Proteins in serum-free conditioned medium of human KRAS-mutant lung cancer cell lines (1 to 517 of 4137)

Three human non-small cell lung cancer cell lines with KRAS mutations (H1792, H2030, H23) were kept in serum-free medium for 24 hours. The conditioned medium was collected, filtered and profiled by multiplexed mass spectrometry to describe the proteins these cells release. Data from the three lines are pooled here.

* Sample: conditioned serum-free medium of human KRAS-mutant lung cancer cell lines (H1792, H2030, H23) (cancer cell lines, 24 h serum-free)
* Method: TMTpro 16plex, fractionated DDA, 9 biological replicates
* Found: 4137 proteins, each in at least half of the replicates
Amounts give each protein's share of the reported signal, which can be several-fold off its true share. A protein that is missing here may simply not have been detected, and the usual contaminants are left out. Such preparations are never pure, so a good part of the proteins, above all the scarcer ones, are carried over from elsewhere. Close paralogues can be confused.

* GAPDH | 0.92%
* AHNAK | 0.85%
* ENO1 | 0.71%
* VIM | 0.58%
* NCL | 0.56%
* FLNB | 0.5%
* LAMB1 | 0.44%
* COL12A1 | 0.44%
* PKM | 0.42%
* MYH9 | 0.42%
* TKT | 0.41%
* VCP | 0.37%
* LAMC1 | 0.36%
* TPI1 | 0.34%
* PGK1 | 0.33%
* EEF2 | 0.33%
* LMNA | 0.33%
* HSPA8 | 0.33%
* HSPA5 | 0.33%
* LDHB | 0.32%
* ALDOA | 0.32%
* CLTC | 0.31%
* CLU | 0.31%
* SPTAN1 | 0.31%
* LDHA | 0.29%
* KTN1 | 0.29%
* COL1A2 | 0.28%
* DYNC1H1 | 0.28%
* ACTN4 | 0.28%
* FASN | 0.28%
* P4HB | 0.27%
* HSP90AB1 | 0.27%
* COL1A1 | 0.27%
* HSPD1 | 0.26%
* CLSTN1 | 0.26%
* TGFBI | 0.26%
* HSPA4 | 0.25%
* MAP4 | 0.25%
* STIP1 | 0.24%
* NPM1 | 0.24%
* MSN | 0.24%
* HSPG2 | 0.23%
* TLN1 | 0.23%
* PDIA4 | 0.23%
* PDIA3 | 0.23%
* LGALS3BP | 0.22%
* IQGAP1 | 0.22%
* GSTP1 | 0.22%
* TXNRD1 | 0.22%
* ACTN1 | 0.22%
* AGRN | 0.22%
* SPTBN1 | 0.22%
* MMP2 | 0.21%
* HSP90AA1 | 0.21%
* TNC | 0.2%
* CALM3 | 0.2%
* FLNC | 0.2%
* LAMA5 | 0.19%
* PFN1 | 0.19%
* PRDX1 | 0.19%
* NUCB1 | 0.19%
* APP | 0.19%
* PXDN | 0.19%
* GPI | 0.19%
* PPIA | 0.18%
* CCT8 | 0.18%
* SUPT16H | 0.18%
* TAGLN2 | 0.18%
* BASP1 | 0.18%
* ACLY | 0.18%
* DDB1 | 0.18%
* TPR | 0.18%
* CDH2 | 0.17%
* MDH2 | 0.17%
* STMN1 | 0.17%
* TPM3 | 0.17%
* PRKDC | 0.17%
* KRT8 | 0.17%
* MKI67 | 0.17%
* NOLC1 | 0.17%
* PARP1 | 0.16%
* MDH1 | 0.16%
* CFL1 | 0.16%
* HDGF | 0.16%
* PYGL | 0.16%
* HSPA1B | 0.16%
* CCT5 | 0.15%
* LAMA4 | 0.15%
* NPEPPS | 0.15%
* LTA4H | 0.15%
* XRCC6 | 0.15%
* CD109 | 0.15%
* HNRNPC | 0.15%
* UBA1 | 0.15%
* SERPINE1 | 0.15%
* EIF3A | 0.15%
* CCT2 | 0.15%
* HMGN2 | 0.15%
* HNRNPA2B1 | 0.15%
* AKR1B1 | 0.14%
* PPIB | 0.14%
* EIF5B | 0.14%
* EEF1G | 0.14%
* CCT7 | 0.14%
* QSOX1 | 0.14%
* HSPE1 | 0.14%
* COL6A1 | 0.14%
* FKBP4 | 0.14%
* THBS1 | 0.14%
* YWHAZ | 0.14%
* NUMA1 | 0.14%
* PSAP | 0.14%
* RRBP1 | 0.14%
* EPRS1 | 0.14%
* FSCN1 | 0.14%
* SSB | 0.13%
* TCOF1 | 0.13%
* HSP90B1 | 0.13%
* SERPINE2 | 0.13%
* CCT3 | 0.13%
* GOT2 | 0.13%
* PDCD6IP | 0.13%
* SCG2 | 0.13%
* SNRNP200 | 0.13%
* FAT1 | 0.13%
* TGM2 | 0.13%
* CAND1 | 0.13%
* MAP1B | 0.13%
* FBN1 | 0.13%
* MET | 0.13%
* KPNB1 | 0.13%
* SND1 | 0.13%
* TALDO1 | 0.13%
* XRCC5 | 0.12%
* NQO1 | 0.12%
* SPOCK2 | 0.12%
* PARK7 | 0.12%
* PLS3 | 0.12%
* SF3B1 | 0.12%
* EZR | 0.12%
* WDR1 | 0.12%
* ANXA2 | 0.12%
* EFEMP1 | 0.12%
* AHCY | 0.12%
* HNRNPA1 | 0.12%
* MTHFD1 | 0.12%
* RPL4 | 0.12%
* SF3B3 | 0.12%
* MVP | 0.12%
* CALR | 0.12%
* CCT4 | 0.12%
* TCP1 | 0.12%
* CAP1 | 0.12%
* EEF1B2 | 0.12%
* KARS1 | 0.12%
* ATIC | 0.12%
* SDF4 | 0.11%
* HSPA9 | 0.11%
* GSS | 0.11%
* HSPH1 | 0.11%
* CLIC1 | 0.11%
* NASP | 0.11%
* SFPQ | 0.11%
* HNRNPK | 0.11%
* SERBP1 | 0.11%
* LGALS1 | 0.11%
* NUDC | 0.11%
* DPP3 | 0.11%
* AARS1 | 0.11%
* DLD | 0.11%
* TARS1 | 0.11%
* G6PD | 0.11%
* MACF1 | 0.11%
* ERAP1 | 0.11%
* PSMA1 | 0.11%
* PLOD1 | 0.11%
* TFRC | 0.11%
* CCT6A | 0.11%
* HYOU1 | 0.11%
* SOD1 | 0.11%
* EEA1 | 0.11%
* SF3B2 | 0.11%
* CCN1 | 0.11%
* CYCS | 0.1%
* DAG1 | 0.1%
* GOT1 | 0.1%
* APEH | 0.1%
* PSMA3 | 0.1%
* DDX21 | 0.1%
* LOXL2 | 0.1%
* COTL1 | 0.1%
* H4C1 | 0.1%
* PGD | 0.099%
* S100A11 | 0.098%
* GGH | 0.098%
* PLAT | 0.098%
* GART | 0.098%
* PNP | 0.097%
* XPO1 | 0.097%
* RPS3 | 0.097%
* CTTN | 0.096%
* RPS3A | 0.096%
* DHX9 | 0.095%
* FAM3C | 0.095%
* RARS1 | 0.095%
* LMNB1 | 0.095%
* PPM1G | 0.094%
* PGM1 | 0.094%
* LIMA1 | 0.094%
* EIF5A | 0.093%
* RPL5 | 0.092%
* CSE1L | 0.092%
* PSMA7 | 0.092%
* KHSRP | 0.092%
* COPA | 0.092%
* FH | 0.092%
* UCHL1 | 0.091%
* PA2G4 | 0.09%
* SF3A1 | 0.09%
* IPO5 | 0.089%
* NAMPT | 0.089%
* CFH | 0.089%
* PSMA2 | 0.089%
* GDI2 | 0.089%
* CAD | 0.089%
* APLP2 | 0.088%
* GARS1 | 0.088%
* GOLM1 | 0.088%
* LMNB2 | 0.087%
* PABPC1 | 0.087%
* TRIM28 | 0.087%
* ANXA1 | 0.087%
* RPLP2 | 0.087%
* EIF4B | 0.086%
* CNDP2 | 0.085%
* PSMD2 | 0.085%
* EIF3B | 0.085%
* SERPINH1 | 0.084%
* SSRP1 | 0.084%
* PYGB | 0.084%
* TXN | 0.084%
* TPM4 | 0.084%
* PLOD2 | 0.083%
* GANAB | 0.082%
* S100A6 | 0.082%
* VARS1 | 0.081%
* PCNA | 0.081%
* KRT18 | 0.081%
* RUVBL2 | 0.081%
* PSMB2 | 0.08%
* MMP1 | 0.08%
* CLIP1 | 0.08%
* PFKP | 0.08%
* DARS1 | 0.08%
* RPL6 | 0.08%
* PSMB5 | 0.079%
* PLOD3 | 0.079%
* HMGB1 | 0.079%
* IDH1 | 0.079%
* DCN | 0.079%
* TBCA | 0.079%
* RDX | 0.079%
* ACTR3 | 0.079%
* ILF2 | 0.079%
* ACAA2 | 0.078%
* DSP | 0.078%
* LCN2 | 0.078%
* RNPEP | 0.078%
* CORO1C | 0.078%
* H1-5 | 0.077%
* PRPF8 | 0.077%
* PSMA6 | 0.077%
* SRSF1 | 0.077%
* ALCAM | 0.077%
* EDIL3 | 0.077%
* PRDX6 | 0.077%
* RPS2 | 0.077%
* RPL7A | 0.076%
* CCN2 | 0.076%
* RPL3 | 0.076%
* APEX1 | 0.076%
* GLOD4 | 0.076%
* IGFBP4 | 0.076%
* NARS1 | 0.076%
* TIMP2 | 0.076%
* HMGA1 | 0.075%
* PTPRF | 0.075%
* PAICS | 0.074%
* SRGN | 0.074%
* ALDOC | 0.074%
* GSR | 0.074%
* PTBP1 | 0.074%
* CPA4 | 0.074%
* RACK1 | 0.074%
* NOP2 | 0.073%
* IARS1 | 0.073%
* RECQL | 0.073%
* PSME1 | 0.073%
* NUCKS1 | 0.073%
* TOP1 | 0.073%
* PSMA4 | 0.073%
* LRRFIP1 | 0.073%
* PTMS | 0.072%
* FUBP1 | 0.072%
* IGF2R | 0.072%
* COL3A1 | 0.072%
* SRRM2 | 0.072%
* CALU | 0.072%
* PSMC1 | 0.071%
* KIF5B | 0.071%
* EEF1D | 0.071%
* CTSD | 0.071%
* MCM6 | 0.07%
* EIF3C | 0.07%
* ARCN1 | 0.07%
* DDX1 | 0.07%
* MCM2 | 0.07%
* GMPS | 0.069%
* TMSB10 | 0.069%
* DBI | 0.069%
* DHX15 | 0.069%
* PRRC2C | 0.069%
* PPA1 | 0.069%
* BCLAF1 | 0.069%
* PSMC2 | 0.069%
* GPC1 | 0.069%
* HNRNPM | 0.069%
* SERPINB6 | 0.069%
* COL5A2 | 0.069%
* HMGN1 | 0.068%
* CD44 | 0.068%
* CALD1 | 0.068%
* ME1 | 0.068%
* RPL7 | 0.068%
* ARPC2 | 0.068%
* WARS1 | 0.067%
* USP14 | 0.067%
* LAP3 | 0.067%
* SEMA3C | 0.066%
* PPP2R1A | 0.066%
* PRDX3 | 0.066%
* EFTUD2 | 0.066%
* HARS1 | 0.066%
* EIF3G | 0.066%
* TFPI | 0.066%
* HNRNPL | 0.065%
* UGDH | 0.065%
* GSTO1 | 0.065%
* MAPRE1 | 0.065%
* SDC4 | 0.065%
* RSL1D1 | 0.065%
* RPS11 | 0.065%
* EIF2S2 | 0.065%
* THOP1 | 0.065%
* DDX5 | 0.065%
* UGP2 | 0.065%
* RPL10A | 0.065%
* ITGB1 | 0.064%
* TPP2 | 0.064%
* SMC3 | 0.064%
* FKBP3 | 0.064%
* PAFAH1B1 | 0.064%
* HNRNPD | 0.064%
* PSMD1 | 0.064%
* CDC37 | 0.064%
* RPLP0 | 0.064%
* COL7A1 | 0.063%
* PEBP1 | 0.063%
* PPL | 0.063%
* LTBP2 | 0.062%
* RPS16 | 0.062%
* PSMB4 | 0.062%
* PDAP1 | 0.062%
* SEPTIN7 | 0.062%
* PRDX5 | 0.062%
* NID1 | 0.062%
* RPS9 | 0.062%
* PLTP | 0.062%
* ARHGDIA | 0.062%
* SFN | 0.062%
* LASP1 | 0.061%
* SEPTIN9 | 0.061%
* FSTL1 | 0.061%
* ADAM10 | 0.061%
* PAM | 0.061%
* SEMA3A | 0.061%
* MATR3 | 0.061%
* UBR4 | 0.061%
* TP53BP1 | 0.061%
* SPARC | 0.061%
* VGF | 0.061%
* ABCF1 | 0.061%
* SMC1A | 0.06%
* CRIM1 | 0.06%
* DCTN1 | 0.06%
* HSPB1 | 0.06%
* LARS1 | 0.06%
* IGFBP2 | 0.06%
* HDLBP | 0.06%
* LAMA2 | 0.06%
* COCH | 0.06%
* EIF2S1 | 0.06%
* LTBP1 | 0.06%
* CKAP5 | 0.06%
* RPSA | 0.059%
* DNMT1 | 0.059%
* THRAP3 | 0.059%
* EIF2S3 | 0.059%
* APOE | 0.059%
* YWHAQ | 0.059%
* NAA15 | 0.059%
* MAN2A1 | 0.059%
* SET | 0.059%
* RPS8 | 0.059%
* RPL24 | 0.059%
* C1R | 0.059%
* RPS4X | 0.058%
* YWHAG | 0.058%
* PSMC3 | 0.058%
* RCN1 | 0.058%
* EIF3J | 0.058%
* PDIA6 | 0.058%
* AK2 | 0.058%
* EIF3L | 0.058%
* RAD23B | 0.057%
* DCTN2 | 0.057%
* SNRNP70 | 0.057%
* COPB2 | 0.057%
* GLUD1 | 0.057%
* RUVBL1 | 0.057%
* GLG1 | 0.057%
* NES | 0.057%
* RPS6 | 0.057%
* ACTR2 | 0.056%
* EFHD2 | 0.056%
* FDPS | 0.056%
* COPB1 | 0.056%
* MCM3 | 0.056%
* RCC2 | 0.056%
* SEMA7A | 0.056%
* PSAT1 | 0.055%
* TIMP1 | 0.055%
* AIFM1 | 0.055%
* SERPINA3 | 0.055%
* OLA1 | 0.055%
* SEPTIN2 | 0.055%
* PSMB1 | 0.055%
* PRMT1 | 0.055%
* GBA1 | 0.055%
* AHSA1 | 0.055%
* TOP2A | 0.054%
* RANGAP1 | 0.054%
* ADH5 | 0.054%
* CSPG4 | 0.054%
* NRP1 | 0.054%
* EIF4A1 | 0.054%
* MTREX | 0.054%
* HK1 | 0.053%
* CPE | 0.053%
* RPS21 | 0.053%
* MTDH | 0.053%
* AKR1A1 | 0.053%
* ABCE1 | 0.053%
* LAMA3 | 0.053%
* NID2 | 0.053%
* CACYBP | 0.053%
* CAPZB | 0.053%
* MYL6 | 0.053%
* HNRNPUL2 | 0.053%
* NRDC | 0.053%
* RBMX | 0.053%
* PSMA5 | 0.053%
* EIF2A | 0.053%
* SMOC1 | 0.053%
* AKR1B10 | 0.052%
* TGOLN2 | 0.052%
* PSMB7 | 0.052%
* RPS18 | 0.052%
* GDI1 | 0.052%
* SUB1 | 0.052%
* QARS1 | 0.052%
* NUDT5 | 0.052%
* PDLIM1 | 0.052%
* DPYSL2 | 0.052%
* PRDX2 | 0.052%
* MARS1 | 0.052%
* PCOLCE2 | 0.052%
* PGM2 | 0.051%
* CALB2 | 0.051%
* YARS1 | 0.051%
* AIMP1 | 0.051%
* CBR1 | 0.051%
* PTMA | 0.051%
* FARSB | 0.051%
* ANXA5 | 0.051%
* SAFB | 0.051%
* BMP1 | 0.051%
* PSMD3 | 0.051%
* TPM1 | 0.051%
* MAT2A | 0.05%
* USP7 | 0.05%
* COPG1 | 0.05%
* ALDH1A3 | 0.05%
* NUCB2 | 0.05%
* PSMC4 | 0.05%
* CTSC | 0.05%
* CTNNA1 | 0.05%
* KYNU | 0.05%
* VWF | 0.05%
* UAP1 | 0.05%
* SOD2 | 0.05%
* DNAJC8 | 0.05%
* TNKS1BP1 | 0.05%
* PUF60 | 0.05%
* CANT1 | 0.05%
* HNRNPR | 0.05%
* RPL21 | 0.05%

Matrix proteins, including type I and XII collagens, laminin beta-1 and gamma-1, TGFBI and clusterin, appear among the top entries, and vimentin ranks high. Much of the top is abundant intracellular protein such as GAPDH, enolase, AHNAK and chaperones, which reaches conditioned medium through release or leakage from cells.